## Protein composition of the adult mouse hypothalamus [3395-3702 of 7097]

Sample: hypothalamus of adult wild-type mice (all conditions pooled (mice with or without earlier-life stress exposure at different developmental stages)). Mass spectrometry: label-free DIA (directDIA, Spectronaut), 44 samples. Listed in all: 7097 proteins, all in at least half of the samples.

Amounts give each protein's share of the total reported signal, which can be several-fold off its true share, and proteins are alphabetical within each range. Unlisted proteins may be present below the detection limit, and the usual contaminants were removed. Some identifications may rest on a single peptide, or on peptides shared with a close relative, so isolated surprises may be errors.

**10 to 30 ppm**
Abhd17a [Q99JW1]; Abhd3 [Q91ZH7]; Ablim1 [Q8K4G5]; Abtb3 [Q6GQW0]; Acox3 [Q9EPL9]; Actbl2 [Q8BFZ3]; Adgrb1 [Q3UHD1]; Afm [O89020]; Ago1 [Q8CJG1]; Agpat5 [Q9D1E8]; Aldh1a2 [Q62148]; Amacr [O09174]; Ampd3 [O08739]; Anapc1 [P53995]; Ankrd34a [B2RW11]; Ankrd34b [Q3UUF8]; Anln [Q8K298]; Aqr [Q8CFQ3].
Arfgef1 [G3X9K3]; Arhgap21 [A0A0A0MQE8]; Arih1 [Q9Z1K5]; Arih2 [Q9Z1K6]; Arl15 [Q8BGR6]; Arl6 [O88848]; Arsb [P50429]; Ate1 [Q9Z2A5]; Atg9a [Q68FE2]; Atpaf1 [Q811I0]; Bag4 [Q8CI61]; Bcar1 [Q61140]; Bnip1 [Q6QD59]; Bola2 [Q8BGS2]; Bpnt2 [Q80V26]; Btrc [Q3ULA2]; C1ql3 [Q9ESN4]; Ca11 [O70354].
Cab39l [Q9DB16]; Cast [P51125]; Cbfb [Q08024]; Cbl [P22682]; Cbr3 [Q8K354]; Ccz1 [Q8C1Y8]; Cdc5l [Q6A068]; Cdk14 [O35495]; Cfap20 [Q8BTU1]; Cfh [P06909]; Chgb [P16014]; Chtop [Q9CY57]; Clip3 [B9EHT4]; Clptm1l [Q8BXA5]; Clstn3 [Q99JH7]; Clta [O08585]; Cnot7 [Q60809]; Commd10 [Q8JZY2].
Commd4 [Q9CQ02]; Cpm [Q80V42]; Cpox [P36552]; Cpped1 [Q8BFS6]; Cpsf6 [Q6NVF9]; Ctbp2 [Q91YZ2]; Ctnnbl1 [Q9CWL8]; Cutc [Q9D8X1]; Cyp51a1 [Q8K0C4]; Czib [Q8BHG2]; Daam2 [Q80U19]; Dab2ip [Q3UHC7]; Dcakd [Q8BHC4]; Dcun1d3 [Q8K0V2]; Ddhd1 [E9QQ38]; Ddhd2 [Q80Y98]; Derl1 [Q99J56]; Dhrs7b [Q99J47].
Diablo [Q9JIQ3]; Diaph2 [O70566]; Dnajb14 [Q149L6]; Dnajc3 [Q91YW3]; Dner [Q8JZM4]; Dock10 [Q8BZN6]; Dph2 [Q9CR25]; Dpp7 [Q9ET22]; Dus3l [A0A0R4IZY9]; Dusp26 [Q9D700]; Ecsit [Q9QZH6]; Eif2b2 [Q99LD9]; Eif4g3 [Q80XI3]; Elovl5 [Q8BHI7]; Elp6 [Q8BK75]; Eml4 [Q3UMY5]; Epb41l5 [Q8BGS1]; Ephb2 [P54763].
Erc1 [Q99MI1]; Ethe1 [Q9DCM0]; Etl4 [D3Z781]; Exosc8 [Q9D753]; F6ZGI7; Fads1 [Q920L1]; Fam171b [Q14CH0]; Fam210a [Q8BGY7]; Fam234b [Q8BYI8]; Fez1 [Q8K0X8]; Fgg [Q8VCM7]; Fitm2 [P59266]; Flii [Q9JJ28]; Fndc3a [Q8BX90]; Frrs1l [B1AXV0]; Frs3 [Q91WJ0]; Fubp3 [A2AJ72]; Gabra2 [P26048].
Gatad2b [Q8VHR5]; Gba1 [P17439]; Gbf1 [Q6DFZ1]; Gc [P21614]; Gid8 [Q9D7M1]; Glra3 [Q91XP5]; Gna12 [P27600]; Golga2 [A0A6I8MX07]; Gpc5 [Q8CAL5]; Gpr37 [Q9QY42]; Grik2 [P39087]; Grik3 [B1AS29]; Grsf1 [Q8C5Q4]; Gstm2 [P15626]; Gstt2 [Q61133]; Gucy1a1 [Q9ERL9]; Gys1 [Q9Z1E4]; Hapln1 [Q9QUP5].
Hdhd5 [Q91WM2]; Heph [Q9Z0Z4]; Hnrnph3 [D3YWT1]; Hsd11b1 [P50172]; Hspa12b [Q9CZJ2]; Hypk [Q9CR41]; Itih1 [Q61702]; Itih2 [Q61703]; Itpk1 [Q8BYN3]; Kazn [Q69ZS8]; Kcnj16 [Q9Z307]; Ksr1 [Q61097]; Lamp2 [P17047]; Lhfpl3 [A0A0G2JGI3]; Limk1 [P53668]; Lingo2 [Q3URE9]; Lipa [Q9Z0M5]; Lrch1 [P62046].
Luc7l3 [Q5SUF2]; Lyrm7 [Q9DA03]; Lzic [Q8K3C3]; Manf [Q9CXI5]; Map7 [O88735]; Matk [P41242]; Mavs [Q8VCF0]; Mboat7 [Q8CHK3]; Mcts1 [Q9DB27]; Mcu [Q3UMR5]; Mios [Q8VE19]; Mlst8 [Q9DCJ1]; Mrpl1 [Q99N96]; Mrpl18 [Q9CQL5]; Mrpl39 [Q9JKF7]; Mrpl9 [Q99N94]; Mrps11 [Q9DCA2]; Mrps15 [Q9DC71].
Mrps26 [Q80ZS3]; Msto1 [Q2YDW2]; Mta2 [Q9R190]; Mtmr1 [Q9Z2C4]; Mtmr6 [Q8VE11]; Mycbp2 [Q7TPH6]; Myh11 [O08638]; Naa11 [Q3UX61]; Naa30 [Q8CES0]; Nat8l [Q3UGX3]; Ncbp1 [Q3UYV9]; Ndufaf1 [Q9CWX2]; Nenf [Q9CQ45]; Nhp2 [Q9CRB2]; Nif3l1 [Q9EQ80]; Nol3 [Q9D1X0]; Npepl1 [Q6NSR8]; Nudt16l1 [Q8VHN8].
Numb [Q9QZS3]; Nup160 [Q9Z0W3]; Ociad2 [Q9D8W7]; Opalin [Q7M750]; Osgep [A0A0R4J1Y3]; Pcyt1a [P49586]; Pde10a [Q8CA95]; Pdlim5 [Q8CI51]; Pelp1 [Q9DBD5]; Pex5 [O09012]; Phospho2 [Q9D9M5]; Pin1 [Q9QUR7]; Pitpnm2 [Q6ZPQ6]; Pkig [O70139]; Plcb3 [P51432]; Plcb4 [Q91UZ1]; Plppr4 [Q7TME0]; Pltp [P55065].
Pmm2 [Q9Z2M7]; Pnpla8 [Q8K1N1]; Ppat [Q8CIH9]; Ppcs [Q8VDG5]; Ppip5k1 [A2ARP1]; Prmt8 [Q6PAK3]; Prnp [P04925]; Prpf31 [Q8CCF0]; Prr36 [E9PV26]; Ptcd3 [Q14C51]; Ptpdc1 [Q6NZK8]; Ptpmt1 [Q66GT5]; Ptprg [Q05909]; Pvalb [P32848]; Protein C19orf12 homolog (Q8WUR0); Qpct [Q9CYK2]; Rabgap1l [A6H6A9]; Ralgapb [Q8BQZ4].
Rbbp9 [O88851]; Rbm10 [Q99KG3]; Rbm22 [Q8BHS3]; Retreg3 [Q9CQV4]; Rftn1 [Q6A0D4]; Rmc1 [Q8VC42]; Rnf11 [Q9QYK7]; Rnf121 [Q8R1Z9]; Rtf1 [A2AQ19]; Rtn4rl2 [Q7M6Z0]; S100a11 [P50543]; Samhd1 [Q60710]; Sdhaf2 [Q8C6I2]; Sec11c [Q9D8V7]; Sec16a [E9QAT4]; Sec23b [Q9D662]; Shank2 [Q80Z38]; Shank3 [Q4ACU6].
Shd [O88834]; Shoc2 [O88520]; Shtn1 [Q8K2Q9]; Slc25a20 [Q9Z2Z6]; Slc27a2 [O35488]; Slc6a4 [Q60857]; Smc1a [Q9CU62]; Smim8 [Q9CQQ0]; Snx7 [F8WI30]; Spcs3 [Q6ZWQ7]; Spred1 [Q924S8]; Sqstm1 [Q64337]; Srgap1 [Q91Z69]; Srp9 [P49962]; Srpra [Q9DBG7]; Srrm1 [Q52KI8]; St8sia3 [Q64689]; Stat1 [A0A087WSP5].
Stk4 [Q9JI11]; Strn4 [P58404]; Stx8 [O88983]; Supt16h [Q920B9]; Supt5h [O55201]; Syn3 [Q8JZP2]; Sypl1 [O09117]; Syt11 [Q9R0N3]; Tapt1 [Q4VBD2]; Tbc1d5 [Q80XQ2]; Tbce [Q8CIV8]; Tcf25 [Q8R3L2]; Tektip1 [A6H6Q4]; Tenm1 [Q9WTS4]; Tex2 [Q6ZPJ0]; Thnsl2 [Q80W22]; Timm8b [P62077]; Timp2 [P25785].
Tlcd1 [Q99JT6]; Tmcc2 [Q80W04]; Tmem120a [Q8C1E7]; Tmem160 [Q9D938]; Tmem254 [P0DN89]; Tmem41a [Q9D8U2]; Tmem69 [Q3KQJ0]; Tmt1a [Q8C6B0]; Tnfrsf21 [Q9EPU5]; Trappc13 [Q3TIR1]; Trip12 [G5E870]; Trpm3 [J9SQF3]; Tsc22d4 [D3YZZ4]; Tsg101 [Q61187]; Ttc39c [Q8VE09]; Ttc5 [Q99LG4]; Ttpal [Q9D3D0]; Tusc3 [Q8BTV1].
Ube2b/Ube2a [P63147]; Ube4b [Q9ES00]; Ubp1 [Q811S7]; Uckl1 [Q91YL3]; Uprt [B1AVZ0]; Use1 [Q9CQ56]; Ush2A [Q2QI47]; Usp32 [F8VPZ3]; Usp35 [M0QWN7]; Usp39 [Q3TIX9]; Usp47 [Q8BY87]; Wasf3 [A0A571BF78]; Washc1 [Q8VDD8]; Wdr26 [Q8C6G8]; Ybx1 [P62960]; Yme1l1 [O88967]; Zbtb8os [Q505B7]; Zdhhc20 [Q5Y5T1].
Znf326 [O88291]; Zyx [Q62523].